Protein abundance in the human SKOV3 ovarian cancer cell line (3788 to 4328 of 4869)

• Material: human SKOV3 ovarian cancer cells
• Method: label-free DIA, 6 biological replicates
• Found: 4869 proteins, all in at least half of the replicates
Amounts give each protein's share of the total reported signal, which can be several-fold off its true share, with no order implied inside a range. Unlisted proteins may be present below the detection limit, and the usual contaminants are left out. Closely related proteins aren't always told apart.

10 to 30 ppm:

| Symbol | Protein |
| --- | --- |
| ABCC3 | ATP-binding cassette sub-family C member 3 |
| ADGRL2 | Adhesion G protein-coupled receptor L2 |
| AFF4 | AF4/FMR2 family member 4 |
| AJUBA | LIM domain-containing protein ajuba |
| AKAP1 | A-kinase anchor protein 1, mitochondrial |
| AKAP8 | A-kinase anchor protein 8 |
| AKT1S1 | Proline-rich AKT1 substrate 1 |
| AKT2 | RAC-beta serine/threonine-protein kinase |
| ALDH2 | Aldehyde dehydrogenase, mitochondrial |
| ALG9 | Alpha-1,2-mannosyltransferase ALG9 |
| ALKBH5 | RNA demethylase ALKBH5 |
| ALS2 | Alsin |
| AMIGO2 | Amphoterin-induced protein 2 |
| ANAPC2 | Anaphase-promoting complex subunit 2 |
| ANK1 | Ankyrin-1 |
| ANKLE2 | Ankyrin repeat and LEM domain-containing protein 2 |
| ANKMY2 | Ankyrin repeat and MYND domain-containing protein 2 |
| ANKRD28 | Serine/threonine-protein phosphatase 6 regulatory ankyrin repeat subunit A |
| ANKZF1 | tRNA endonuclease ANKZF1 |
| ANO10 | Anoctamin-10 |
| AP3M2 | AP-3 complex subunit mu-2 |
| ARFGEF2 | Brefeldin A-inhibited guanine nucleotide-exchange protein 2 |
| ARHGAP10 | Rho GTPase-activating protein 10 |
| ARHGEF7 | Rho guanine nucleotide exchange factor 7 |
| ARMCX3 | Armadillo repeat-containing X-linked protein 3 |
| ARRB2 | Beta-arrestin-2 |
| ARSB | Arylsulfatase B |
| ASF1A | Histone chaperone ASF1A |
| ATE1 | Arginyl-tRNA--protein transferase 1 |
| ATG4B | Cysteine protease ATG4B |
| ATP2C1 | Calcium-transporting ATPase type 2C member 1 |
| ATXN7L3B | Ataxin-7-like protein 3B |
| AVEN | Cell death regulator Aven |
| B3GALT6 | Beta-1,3-galactosyltransferase 6 |
| BAG5 | BAG family molecular chaperone regulator 5 |
| BAIAP2L1 | BAR/IMD domain-containing adapter protein 2-like 1 |
| BAZ2A | Bromodomain adjacent to zinc finger domain protein 2A |
| BCKDK | Branched-chain alpha-ketoacid dehydrogenase kinase |
| BCL10 | B-cell lymphoma/leukemia 10 |
| BCR | Breakpoint cluster region protein |
| C1GALT1C1 | C1GALT1-specific chaperone 1 |
| C1orf198 | Uncharacterized protein C1orf198 |
| C8orf33 | UPF0488 protein C8orf33 |
| C8orf82 | UPF0598 protein C8orf82 |
| C9orf50 | Uncharacterized protein C9orf50 |
| CALCOCO1 | Calcium-binding and coiled-coil domain-containing protein 1 |
| CAMSAP2 | Calmodulin-regulated spectrin-associated protein 2 |
| CC2D1B | Coiled-coil and C2 domain-containing protein 1B |
| CCDC186 | Coiled-coil domain-containing protein 186 |
| CCDC25 | Coiled-coil domain-containing protein 25 |
| CCDC85C | Coiled-coil domain-containing protein 85C |
| CD276 | CD276 antigen |
| CDC42BPA | Serine/threonine-protein kinase MRCK alpha |
| CDC42EP4 | Cdc42 effector protein 4 |
| CDK5 | Cyclin-dependent kinase 5 |
| CEP131 | Centrosomal protein of 131 kDa |
| CEP43 | Centrosomal protein 43 |
| CEP78 | Centrosomal protein of 78 kDa |
| CHAC2 | Glutathione-specific gamma-glutamylcyclotransferase 2 |
| CHAF1B | Chromatin assembly factor 1 subunit B |
| CHTOP | Chromatin target of PRMT1 protein |
| CKAP2 | Cytoskeleton-associated protein 2 |
| CKS1B | Cyclin-dependent kinases regulatory subunit 1 |
| CLDN1 | Claudin-1 |
| CMTM6 | CKLF-like MARVEL transmembrane domain-containing protein 6 |
| CNNM3 | Metal transporter CNNM3 |
| COG3 | Conserved oligomeric Golgi complex subunit 3 |
| COG6 | Conserved oligomeric Golgi complex subunit 6 |
| COIL | Coilin |
| COL5A1 | Collagen alpha-1(V) chain |
| COQ5 | 2-methoxy-6-polyprenyl-1,4-benzoquinol methylase, mitochondrial |
| COQ6 | Ubiquinone biosynthesis monooxygenase COQ6, mitochondrial |
| COQ8A | Atypical kinase COQ8A, mitochondrial |
| COQ8B | Atypical kinase COQ8B, mitochondrial |
| CORO2A | Coronin-2A |
| COX6B1 | Cytochrome c oxidase subunit 6B1 |
| COX6C | Cytochrome c oxidase subunit 6C |
| CPA4 | Carboxypeptidase A4 |
| CRLF3 | Cytokine receptor-like factor 3 |
| CRNKL1 | Crooked neck-like protein 1 |
| CTIF | CBP80/20-dependent translation initiation factor |
| CTU2 | Cytoplasmic tRNA 2-thiolation protein 2 |
| CUX1 | Homeobox protein cut-like 1 |
| CXorf38 | Uncharacterized protein CXorf38 |
| CYB5A | Cytochrome b5 |
| CYP20A1 | Cytochrome P450 20A1 |
| CYTH3 | Cytohesin-3 |
| DAG1 | Dystroglycan 1 |
| DAPK1 | Death-associated protein kinase 1 |
| DCAF8 | DDB1- and CUL4-associated factor 8 |
| DCLK1 | Serine/threonine-protein kinase DCLK1 |
| DDX10 | Probable ATP-dependent RNA helicase DDX10 |
| DDX52 | Probable ATP-dependent RNA helicase DDX52 |
| DDX55 | ATP-dependent RNA helicase DDX55 |
| DECR2 | Peroxisomal 2,4-dienoyl-CoA reductase [(3E)-enoyl-CoA-producing] |
| DHRS11 | Dehydrogenase/reductase SDR family member 11 |
| DIAPH3 | Protein diaphanous homolog 3 |
| DICER1 | Endoribonuclease Dicer |
| DLG3 | Disks large homolog 3 |
| DMAP1 | DNA methyltransferase 1-associated protein 1 |
| DNAJB2 | DnaJ homolog subfamily B member 2 |
| DNAJB6 | DnaJ homolog subfamily B member 6 |
| DNAJC5 | DnaJ homolog subfamily C member 5 |
| DPP7 | Dipeptidyl peptidase 2 |
| DSCC1 | Sister chromatid cohesion protein DCC1 |
| ECD | Protein ecdysoneless homolog |
| EDC3 | Enhancer of mRNA-decapping protein 3 |
| EEF2K | Eukaryotic elongation factor 2 kinase |
| EFNB1 | Ephrin-B1 |
| EHMT2 | Histone-lysine N-methyltransferase EHMT2 |
| EIF1AD | Probable RNA-binding protein EIF1AD |
| EIF4E2 | Eukaryotic translation initiation factor 4E type 2 |
| EIF4EBP1 | Eukaryotic translation initiation factor 4E-binding protein 1 |
| EIPR1 | EARP and GARP complex-interacting protein 1 |
| ELP4 | Elongator complex protein 4 |
| EML3 | Echinoderm microtubule-associated protein-like 3 |
| ENDOD1 | Endonuclease domain-containing 1 protein |
| EOGT | EGF domain-specific O-linked N-acetylglucosamine transferase |
| EPB41L5 | Band 4.1-like protein 5 |
| EPCAM | Epithelial cell adhesion molecule |
| EPHB2 | Ephrin type-B receptor 2 |
| ERI3 | ERI1 exoribonuclease 3 |
| EXOC6B | Exocyst complex component 6B |
| EXOSC1 | Exosome complex component CSL4 |
| EXOSC5 | Exosome complex component RRP46 |
| F8A1 | 40-kDa huntingtin-associated protein |
| FAM107B | Protein FAM107B |
| FAM120C | Constitutive coactivator of PPAR-gamma-like protein 2 |
| FAM136A | Protein FAM136A |
| FANCI | Fanconi anemia group I protein |
| FARS2 | Phenylalanine--tRNA ligase, mitochondrial |
| FASTKD2 | FAST kinase domain-containing protein 2, mitochondrial |
| FASTKD5 | FAST kinase domain-containing protein 5, mitochondrial |
| FBXW11 | F-box/WD repeat-containing protein 11 |
| FBXW9 | F-box/WD repeat-containing protein 9 |
| FHIP2A | FHF complex subunit HOOK interacting protein 2A |
| FHL3 | Four and a half LIM domains protein 3 |
| FITM2 | Acyl-coenzyme A diphosphatase FITM2 |
| FKBP15 | FK506-binding protein 15 |
| FKBP5 | Peptidyl-prolyl cis-trans isomerase FKBP5 |
| FKBP7 | Peptidyl-prolyl cis-trans isomerase FKBP7 |
| FNDC3A | Fibronectin type-III domain-containing protein 3A |
| FOCAD | Focadhesin |
| FTH1 | Ferritin heavy chain |
| FXR2 | RNA-binding protein FXR2 |
| FYCO1 | FYVE and coiled-coil domain-containing protein 1 |
| GADD45GIP1 | Large ribosomal subunit protein mL64 |
| GALK2 | N-acetylgalactosamine kinase |
| GALNS | N-acetylgalactosamine-6-sulfatase |
| GAMT | Guanidinoacetate N-methyltransferase |
| GCA | Grancalcin |
| GGA1 | ADP-ribosylation factor-binding protein GGA1 |
| GLRX | Glutaredoxin-1 |
| GLUL | Glutamine synthetase |
| GPALPP1 | GPALPP motifs-containing protein 1 |
| GPAT3 | Glycerol-3-phosphate acyltransferase 3 |
| GPHN | Gephyrin |
| GRAMD2B | GRAM domain-containing protein 2B |
| GTF2H4 | General transcription factor IIH subunit 4 |
| GTF3C3 | General transcription factor 3C polypeptide 3 |
| GTSE1 | G2 and S phase-expressed protein 1 |
| H6PD | GDH/6PGL endoplasmic bifunctional protein |
| HDAC6 | Protein deacetylase HDAC6 |
| HDHD5 | Haloacid dehalogenase-like hydrolase domain-containing 5 |
| HEATR3 | HEAT repeat-containing protein 3 |
| HELLS | Lymphoid-specific helicase |
| HIF1AN | Hypoxia-inducible factor 1-alpha inhibitor |
| HK2 | Hexokinase-2 |
| HMCES | Abasic site processing protein HMCES |
| HNF1B | Hepatocyte nuclear factor 1-beta |
| HOOK1 | Protein Hook homolog 1 |
| HOXB6 | Homeobox protein Hox-B6 |
| HPF1 | Histone PARylation factor 1 |
| HSD17B8 | (3R)-3-hydroxyacyl-CoA dehydrogenase |
| HSF1 | Heat shock factor protein 1 |
| HSPA12A | Heat shock 70 kDa protein 12A |
| IFT22 | Intraflagellar transport protein 22 homolog |
| IGSF8 | Immunoglobulin superfamily member 8 |
| INTS3 | Integrator complex subunit 3 |
| IREB2 | Iron-responsive element-binding protein 2 |
| ISCU | Iron-sulfur cluster assembly enzyme ISCU |
| ITGA1 | Integrin alpha-1 |
| KIF1B | Kinesin-like protein KIF1B |
| KIF20A | Kinesin-like protein KIF20A |
| KIF22 | Kinesin-like protein KIF22 |
| KIF3A | Kinesin-like protein KIF3A |
| KIFC1 | Kinesin-like protein KIFC1 |
| KNOP1 | Lysine-rich nucleolar protein 1 |
| L2HGDH | L-2-hydroxyglutarate dehydrogenase, mitochondrial |
| L3HYPDH | Trans-3-hydroxy-L-proline dehydratase |
| LAMA3 | Laminin subunit alpha-3 |
| LAMB3 | Laminin subunit beta-3 |
| LAMC2 | Laminin subunit gamma-2 |
| LAMTOR2 | Ragulator complex protein LAMTOR2 |
| LARP7 | La-related protein 7 |
| LCMT2 | tRNA wybutosine-synthesizing protein 4 |
| LDAH | Lipid droplet-associated hydrolase |
| LDLR | Low-density lipoprotein receptor |
| LHPP | Phospholysine phosphohistidine inorganic pyrophosphate phosphatase |
| LIPA | Lysosomal acid lipase/cholesteryl ester hydrolase |
| LPGAT1 | Acyl-CoA:lysophosphatidylglycerol acyltransferase 1 |
| LRATD2 | Protein LRATD2 |
| LSM1 | U6 snRNA-associated Sm-like protein LSm1 |
| LYAR | Cell growth-regulating nucleolar protein |
| LYPLA2 | Acyl-protein thioesterase 2 |
| LYPLAL1 | Lysophospholipase-like protein 1 |
| LYRM4 | LYR motif-containing protein 4 |
| LZTFL1 | Leucine zipper transcription factor-like protein 1 |
| MAEA | E3 ubiquitin-protein transferase MAEA |
| MAGED1 | Melanoma-associated antigen D1 |
| MAP4K3 | Mitogen-activated protein kinase kinase kinase kinase 3 |
| MBIP | MAP3K12-binding inhibitory protein 1 |
| MBLAC2 | Acyl-coenzyme A thioesterase MBLAC2 |
| MBOAT2 | Membrane-bound glycerophospholipid O-acyltransferase 2 |
| MCCC1 | Methylcrotonoyl-CoA carboxylase subunit alpha, mitochondrial |
| MCM3AP | Germinal-center associated nuclear protein |
| MDP1 | Magnesium-dependent phosphatase 1 |
| MED1 | Mediator of RNA polymerase II transcription subunit 1 |
| MED15 | Mediator of RNA polymerase II transcription subunit 15 |
| MED20 | Mediator of RNA polymerase II transcription subunit 20 |
| MEN1 | Menin |
| METTL13 | eEF1A lysine and N-terminal methyltransferase |
| METTL3 | N(6)-adenosine-methyltransferase catalytic subunit METTL3 |
| MFAP1 | Microfibrillar-associated protein 1 |
| MGME1 | Mitochondrial genome maintenance exonuclease 1 |
| Mgu | Uroporphyrinogen-III synthase |
| MINPP1 | Multiple inositol polyphosphate phosphatase 1 |
| MLF2 | Myeloid leukemia factor 2 |
| MOCS3 | Adenylyltransferase and sulfurtransferase MOCS3 |
| MOSPD2 | Motile sperm domain-containing protein 2 |
| MOXD1 | DBH-like monooxygenase protein 1 |
| MRM1 | rRNA methyltransferase 1, mitochondrial |
| MRPL20 | Large ribosomal subunit protein bL20m |
| MRPL57 | Large ribosomal subunit protein mL63 |
| MRPS11 | Small ribosomal subunit protein uS11m |
| MRPS14 | Small ribosomal subunit protein uS14m |
| MRPS15 | Small ribosomal subunit protein uS15m |
| MRPS17 | Small ribosomal subunit protein uS17m |
| MRPS18B | Small ribosomal subunit protein mS40 |
| MRPS34 | Small ribosomal subunit protein mS34 |
| MRPS35 | Small ribosomal subunit protein mS35 |
| MRPS9 | Small ribosomal subunit protein uS9m |
| MSH3 | DNA mismatch repair protein Msh3 |
| MSI2 | RNA-binding protein Musashi homolog 2 |
| MSRB2 | Methionine-R-sulfoxide reductase B2, mitochondrial |
| MTA1 | Metastasis-associated protein MTA1 |
| MTMR10 | Myotubularin-related protein 10 |
| MTSS2 | Protein MTSS 2 |
| MXRA7 | Matrix-remodeling-associated protein 7 |
| MYEF2 | Myelin expression factor 2 |
| MZT2A | Mitotic-spindle organizing protein 2A |
| NAA30 | N-alpha-acetyltransferase 30 |
| NAV1 | Neuron navigator 1 |
| NBAS | NBAS subunit of NRZ tethering complex |
| NCAPD3 | Condensin-2 complex subunit D3 |
| NCAPG2 | Condensin-2 complex subunit G2 |
| NCDN | Neurochondrin |
| NCOR2 | Nuclear receptor corepressor 2 |
| NDUFA7 | NADH dehydrogenase [ubiquinone] 1 alpha subcomplex subunit 7 |
| NDUFAB1 | Acyl carrier protein, mitochondrial |
| NDUFS6 | NADH dehydrogenase [ubiquinone] iron-sulfur protein 6, mitochondrial |
| NEDD1 | Protein NEDD1 |
| NFKB1 | Nuclear factor NF-kappa-B p105 subunit |
| NGDN | Neuroguidin |
| NLRX1 | NLR family member X1 |
| NOC4L | Nucleolar complex protein 4 homolog |
| NOP9 | Nucleolar protein 9 |
| NPM3 | Nucleoplasmin-3 |
| NT5C | 5'(3')-deoxyribonucleotidase, cytosolic type |
| NUDT11 | Diphosphoinositol polyphosphate phosphohydrolase 3-beta |
| OAS3 | 2'-5'-oligoadenylate synthase 3 |
| OCC1 | Overexpressed in colon carcinoma 1 protein |
| ODR4 | Protein odr-4 homolog |
| ORC4 | Origin recognition complex subunit 4 |
| OTUD4 | OTU domain-containing protein 4 |
| OTUD6B | Deubiquitinase OTUD6B |
| OVCA2 | Esterase OVCA2 |
| OXR1 | Oxidation resistance protein 1 |
| PARG | Poly(ADP-ribose) glycohydrolase |
| PARP2 | Poly [ADP-ribose] polymerase 2 |
| PCCA | Propionyl-CoA carboxylase alpha chain, mitochondrial |
| PDCD2L | Programmed cell death protein 2-like |
| PDE6D | Retinal rod rhodopsin-sensitive cGMP 3',5'-cyclic phosphodiesterase subunit delta |
| PFKFB2 | 6-phosphofructo-2-kinase/fructose-2,6-bisphosphatase 2 |
| PHACTR4 | Phosphatase and actin regulator 4 |
| PHYH | Phytanoyl-CoA dioxygenase, peroxisomal |
| PI4K2A | Phosphatidylinositol 4-kinase type 2-alpha |
| PIGG | GPI ethanolamine phosphate transferase 2, catalytic subunit |
| PLEKHA1 | Pleckstrin homology domain-containing family A member 1 |
| PLEKHA2 | Pleckstrin homology domain-containing family A member 2 |
| PLEKHF1 | Pleckstrin homology domain-containing family F member 1 |
| PLEKHO2 | Pleckstrin homology domain-containing family O member 2 |
| PLK1 | Serine/threonine-protein kinase PLK1 |
| POGLUT1 | Protein O-glucosyltransferase 1 |
| POLA2 | DNA polymerase alpha subunit B |
| POLR1A | DNA-directed RNA polymerase I subunit RPA1 |
| POLR2C | DNA-directed RNA polymerase II subunit RPB3 |
| POLR3C | DNA-directed RNA polymerase III subunit RPC3 |
| POLR3D | DNA-directed RNA polymerase III subunit RPC4 |
| POU2F1 | POU domain, class 2, transcription factor 1 |
| PPIL2 | RING-type E3 ubiquitin-protein ligase PPIL2 |
| PPIL3 | Peptidyl-prolyl cis-trans isomerase-like 3 |
| PPIP5K2 | Inositol hexakisphosphate and diphosphoinositol-pentakisphosphate kinase 2 |
| PPP1R10 | Serine/threonine-protein phosphatase 1 regulatory subunit 10 |
| PPP4R2 | Serine/threonine-protein phosphatase 4 regulatory subunit 2 |
| PPWD1 | Peptidylprolyl isomerase domain and WD repeat-containing protein 1 |
| PRP4K | Serine/threonine-protein kinase PRP4 homolog |
| PRPSAP2 | Phosphoribosyl pyrophosphate synthase-associated protein 2 |
| PRXL2B | Prostamide/prostaglandin F synthase |
| PSG8 | Pregnancy-specific beta-1-glycoprotein 8 |
| PSME3IP1 | PSME3-interacting protein |
| PTDSS2 | Phosphatidylserine synthase 2 |
| PTPN12 | Tyrosine-protein phosphatase non-receptor type 12 |
| PTPN14 | Tyrosine-protein phosphatase non-receptor type 14 |
| QSOX2 | Sulfhydryl oxidase 2 |
| RAB24 | Ras-related protein Rab-24 |
| RAB29 | Ras-related protein Rab-7L1 |
| RAD18 | E3 ubiquitin-protein ligase RAD18 |
| RALBP1 | RalA-binding protein 1 |
| RAMAC | RNA guanine-N7 methyltransferase activating subunit |
| RBBP6 | E3 ubiquitin-protein ligase RBBP6 |
| RBM15 | RNA-binding protein 15 |
| RBM33 | RNA-binding protein 33 |
| RBM6 | RNA-binding protein 6 |
| RCC1L | RCC1-like G exchanging factor-like protein |
| RCOR1 | REST corepressor 1 |
| REEP6 | Receptor expression-enhancing protein 6 |
| RELCH | RAB11-binding protein RELCH |
| REPS1 | RalBP1-associated Eps domain-containing protein 1 |
| RGL2 | Ral guanine nucleotide dissociation stimulator-like 2 |
| RHOF | Rho-related GTP-binding protein RhoF |
| RICTOR | Rapamycin-insensitive companion of mTOR |
| RIN1 | Ras and Rab interactor 1 |
| RMND1 | Required for meiotic nuclear division protein 1 homolog |
| RMND5A | E3 ubiquitin-protein transferase RMND5A |
| RNF126 | E3 ubiquitin-protein ligase RNF126 |
| RNF20 | E3 ubiquitin-protein ligase BRE1A |
| RPP38 | Ribonuclease P protein subunit p38 |
| RPTOR | Regulatory-associated protein of mTOR |
| RRM2B | Ribonucleoside-diphosphate reductase subunit M2 B |
| RWDD1 | RWD domain-containing protein 1 |
| SAMD9 | Sterile alpha motif domain-containing protein 9 |
| SCAF11 | Protein SCAF11 |
| SCAMP2 | Secretory carrier-associated membrane protein 2 |
| SCO1 | Protein SCO1 homolog, mitochondrial |
| SDAD1 | Protein SDA1 homolog |
| SDHC | Succinate dehydrogenase cytochrome b560 subunit, mitochondrial |
| SEL1L | Protein sel-1 homolog 1 |
| SELENOO | Protein adenylyltransferase SelO, mitochondrial |
| SEMA3C | Semaphorin-3C |
| SENP3 | Sentrin-specific protease 3 |
| SERPINB8 | Serpin B8 |
| SGSH | N-sulphoglucosamine sulphohydrolase |
| SH3PXD2B | SH3 and PX domain-containing protein 2B |
| SIPA1 | Signal-induced proliferation-associated protein 1 |
| SIPA1L3 | Signal-induced proliferation-associated 1-like protein 3 |
| SKA3 | Spindle and kinetochore-associated protein 3 |
| SLC25A33 | Solute carrier family 25 member 33 |
| SLC35E1 | Solute carrier family 35 member E1 |
| SLC39A6 | Zinc transporter ZIP6 |
| SLC5A3 | Sodium/myo-inositol cotransporter |
| SMC6 | Structural maintenance of chromosomes protein 6 |
| SMG1 | Serine/threonine-protein kinase SMG1 |
| SMG9 | Nonsense-mediated mRNA decay factor SMG9 |
| SMYD3 | Histone-lysine N-methyltransferase SMYD3 |
| SNRPC | U1 small nuclear ribonucleoprotein C |
| SNUPN | Snurportin-1 |
| SNX7 | Sorting nexin-7 |
| SOAT1 | Sterol O-acyltransferase 1 |
| SORT1 | Sortilin |
| SPANXD/SPANXC | Sperm protein associated with the nucleus on the X chromosome D |
| SPECC1 | Cytospin-B |
| SPINT2 | Kunitz-type protease inhibitor 2 |
| SPNS1 | Protein spinster homolog 1 |
| SPOUT1 | 28S rRNA (uridine-N(3))-methyltransferase |
| SRBD1 | S1 RNA-binding domain-containing protein 1 |
| SRFBP1 | Serum response factor-binding protein 1 |
| SRPK2 | SRSF protein kinase 2 |
| SRSF4 | Serine/arginine-rich splicing factor 4 |
| SSNA1 | Microtubule nucleation factor SSNA1 |
| STAG1 | Cohesin subunit SA-1 |
| STAT2 | Signal transducer and activator of transcription 2 |
| STK10 | Serine/threonine-protein kinase 10 |
| STK39 | STE20/SPS1-related proline-alanine-rich protein kinase |
| STX16 | Syntaxin-16 |
| SUMF1 | Formylglycine-generating enzyme |
| SURF1 | Surfeit locus protein 1 |
| SVIL | Supervillin |
| SYDE1 | Rho GTPase-activating protein SYDE1 |
| SYNC | Syncoilin |
| SYT15 | Synaptotagmin-15 |
| TACC3 | Transforming acidic coiled-coil-containing protein 3 |
| TARBP1 | tRNA (guanosine(18)-2'-O)-methyltransferase TARBP1 |
| TARBP2 | RISC-loading complex subunit TARBP2 |
| TARS2 | Threonine--tRNA ligase, mitochondrial |
| TBC1D22A | TBC1 domain family member 22A |
| TBC1D2B | TBC1 domain family member 2B |
| TBK1 | Serine/threonine-protein kinase TBK1 |
| TDP2 | Tyrosyl-DNA phosphodiesterase 2 |
| TDRD7 | Tudor domain-containing protein 7 |
| TFCP2 | Alpha-globin transcription factor CP2 |
| TGFBI | Transforming growth factor-beta-induced protein ig-h3 |
| THNSL1 | Threonine synthase-like 1 |
| THOC1 | THO complex subunit 1 |
| THYN1 | Thymocyte nuclear protein 1 |
| TIMMDC1 | Complex I assembly factor TIMMDC1, mitochondrial |
| TJAP1 | Tight junction-associated protein 1 |
| TMED4 | Transmembrane emp24 domain-containing protein 4 |
| TMEM223 | Transmembrane protein 223 |
| TMEM63A | Mechanosensitive cation channel TMEM63A |
| TMEM87A | Transmembrane protein 87A |
| TMLHE | Trimethyllysine dioxygenase, mitochondrial |
| TNS3 | Tensin-3 |
| TOE1 | Target of EGR1 protein 1 |
| TPX2 | Targeting protein for Xklp2 |
| TRAF2 | TNF receptor-associated factor 2 |
| TRAFD1 | TRAF-type zinc finger domain-containing protein 1 |
| TRAM2 | Translocating chain-associated membrane protein 2 |
| TRAPPC6B | Trafficking protein particle complex subunit 6B |
| TRIM26 | Tripartite motif-containing protein 26 |
| TRIM32 | E3 ubiquitin-protein ligase TRIM32 |
| TRIM56 | E3 ubiquitin-protein ligase TRIM56 |
| TRIO | Triple functional domain protein |
| TRMT61A | tRNA (adenine(58)-N(1))-methyltransferase catalytic subunit TRMT61A |
| TSC22D1 | TSC22 domain family protein 1 |
| TSC22D2 | TSC22 domain family protein 2 |
| TSEN34 | tRNA-splicing endonuclease subunit Sen34 |
| TTC27 | Tetratricopeptide repeat protein 27 |
| TTC39C | Tetratricopeptide repeat protein 39C |
| TTI1 | TELO2-interacting protein 1 homolog |
| UBASH3A | Ubiquitin-associated and SH3 domain-containing protein A |
| UBE2J1 | Ubiquitin-conjugating enzyme E2 J1 |
| UBL7 | Ubiquitin-like protein 7 |
| UBQLN4 | Ubiquilin-4 |
| UBR1 | E3 ubiquitin-protein ligase UBR1 |
| UBR7 | Putative E3 ubiquitin-protein ligase UBR7 |
| ULBP3 | UL16-binding protein 3 |
| USP16 | Ubiquitin carboxyl-terminal hydrolase 16 |
| USP28 | Ubiquitin carboxyl-terminal hydrolase 28 |
| USP46 | Ubiquitin carboxyl-terminal hydrolase 46 |
| VPS8 | Vacuolar protein sorting-associated protein 8 homolog |
| VTI1B | Vesicle transport through interaction with t-SNAREs homolog 1B |
| WASH6P | WAS protein family homolog 6 |
| WASHC3 | WASH complex subunit 3 |
| WASHC4 | WASH complex subunit 4 |
| WDHD1 | WD repeat and HMG-box DNA-binding protein 1 |
| WDR26 | WD repeat-containing protein 26 |
| WDR41 | WD repeat-containing protein 41 |
| WDR48 | WD repeat-containing protein 48 |
| WDR55 | WD repeat-containing protein 55 |
| WDR91 | WD repeat-containing protein 91 |
| WIZ | Protein Wiz |
| WNK1 | Serine/threonine-protein kinase WNK1 |
| WTAP | Pre-mRNA-splicing regulator WTAP |
| XAB2 | Pre-mRNA-splicing factor SYF1 |
| YEATS4 | YEATS domain-containing protein 4 |
| YPEL5 | Protein yippee-like 5 |
| YTHDF1 | YTH domain-containing family protein 1 |
| ZC3H7A | Zinc finger CCCH domain-containing protein 7A |
| ZCCHC3 | Zinc finger CCHC domain-containing protein 3 |
| ZFP91 | E3 ubiquitin-protein ligase ZFP91 |
| ZHX2 | Zinc fingers and homeoboxes protein 2 |
| ZMPSTE24 | CAAX prenyl protease 1 homolog |
| ZNF148 | Zinc finger protein 148 |
| ZNF280C | Zinc finger protein 280C |
| ZNF346 | Zinc finger protein 346 |

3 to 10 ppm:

| Gene | Protein |
| --- | --- |
| APOOL | MICOS complex subunit MIC27 |
| BAD | Bcl2-associated agonist of cell death |
| BMP2K | BMP-2-inducible protein kinase |
| BRD1 | Bromodomain-containing protein 1 |
| CCDC9B | Coiled-coil domain-containing protein 9B |
| CCNY | Cyclin-Y |
| CES1 | Liver carboxylesterase 1 |
| CFAP298 | Cilia- and flagella-associated protein 298 |
| CHD1 | Chromodomain-helicase-DNA-binding protein 1 |
| CNOT3 | CCR4-NOT transcription complex subunit 3 |
| CPAP | Centrosomal P4.1-associated protein |
| DDX60 | Probable ATP-dependent RNA helicase DDX60 |
| DGAT1 | Diacylglycerol O-acyltransferase 1 |
| DGKA | Diacylglycerol kinase alpha |
| DHTKD1 | 2-oxoadipate dehydrogenase complex component E1 |
| DHX36 | ATP-dependent DNA/RNA helicase DHX36 |
| DOP1B | Protein DOP1B |
| ELMO2 | Engulfment and cell motility protein 2 |
| FAM120B | Constitutive coactivator of peroxisome proliferator-activated receptor gamma |
| FANCD2 | Fanconi anemia group D2 protein |
| FNDC3B | Fibronectin type III domain-containing protein 3B |
| FOXO3 | Forkhead box protein O3 |
| GINS2 | DNA replication complex GINS protein PSF2 |
| GLE1 | mRNA export factor GLE1 |
| GNPAT | Dihydroxyacetone phosphate acyltransferase |
| GTF2H2/GTF2H2C | General transcription factor IIH subunit 2 |
| HDAC7 | Histone deacetylase 7 |
| HTRA1 | Serine protease HTRA1 |
| IBA57 | Iron-sulfur cluster assembly factor IBA57, mitochondrial |
| IFT74 | Intraflagellar transport protein 74 homolog |
| JUN | Transcription factor Jun |
| KIDINS220 | Kinase D-interacting substrate of 220 kDa |
| LGMN | Legumain |
| LPXN | Leupaxin |
| LRRC8D | Volume-regulated anion channel subunit LRRC8D |
| MAP3K7 | Mitogen-activated protein kinase kinase kinase 7 |
| MMADHC | Cobalamin trafficking protein CblD |
| MRPS18C | Small ribosomal subunit protein bS18m |
| MRTFA | Myocardin-related transcription factor A |
| MTRR | Methionine synthase reductase |
| NFKBIB | NF-kappa-B inhibitor beta |
| NSMCE4A | Non-structural maintenance of chromosomes element 4 homolog A |
| NUCKS1 | Nuclear ubiquitous casein and cyclin-dependent kinase substrate 1 |
| PARD6B | Partitioning defective 6 homolog beta |
| PDE4DIP | Myomegalin |
| PIK3CB | Phosphatidylinositol 4,5-bisphosphate 3-kinase catalytic subunit beta isoform |
| POLR3A | DNA-directed RNA polymerase III subunit RPC1 |
| PPP1R3D | Protein phosphatase 1 regulatory subunit 3D |
| RAB34 | Ras-related protein Rab-34 |
| RIOK3 | Serine/threonine-protein kinase RIO3 |
| RPIA | Ribose-5-phosphate isomerase |
| RTF2 | Replication termination factor 2 |
| SCFD2 | Sec1 family domain-containing protein 2 |
| SCYL2 | SCY1-like protein 2 |
| SELENOS | Selenoprotein S |
| SERPINF1 | Pigment epithelium-derived factor |
| SIRT2 | NAD-dependent protein deacetylase sirtuin-2 |
| SLC15A4 | Solute carrier family 15 member 4 |
| SMARCD2 | SWI/SNF-related matrix-associated actin-dependent regulator of chromatin subfamily D member 2 |
| SOWAHC | Ankyrin repeat domain-containing protein SOWAHC |
| TAF9 | Transcription initiation factor TFIID subunit 9 |
| TBC1D10B | TBC1 domain family member 10B |
| TBC1D24 | TBC1 domain family member 24 |
| TBPL1 | TATA box-binding protein-like 1 |
| TIGAR | Fructose-2,6-bisphosphatase TIGAR |
| TMED3 | Transmembrane emp24 domain-containing protein 3 |
| TRAPPC12 | Trafficking protein particle complex subunit 12 |
| TTC38 | Tetratricopeptide repeat protein 38 |
| TYW5 | tRNA wybutosine-synthesizing protein 5 |
| URGCP | Up-regulator of cell proliferation |
| USP3 | Ubiquitin carboxyl-terminal hydrolase 3 |
| VPS37B | Vacuolar protein sorting-associated protein 37B |
| WDR46 | WD repeat-containing protein 46 |
| ZMYM2 | Zinc finger MYM-type protein 2 |
| ZMYND8 | MYND-type zinc finger-containing chromatin reader ZMYND8 |